Gallus gallus HDDC2 5'-deoxynucleotidase HDDC2 [A0A1L1RPZ3]

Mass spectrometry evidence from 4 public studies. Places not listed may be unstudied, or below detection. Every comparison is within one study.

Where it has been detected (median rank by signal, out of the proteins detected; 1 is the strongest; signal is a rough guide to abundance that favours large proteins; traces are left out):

midbrain; no. 2100 of 5800 (1 study)
DT40 cells; no. 2500 of 5100 (2 studies, 2400 to 2500)
chondrogenic micromass culture; no. 3100 of 5900 (1 study)

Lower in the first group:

day 6 vs day 1 of chondrogenic culture — chondrogenic micromass cultures from chicken embryonic limb bud chondroprogenitor cells — 1.9-fold (n=3)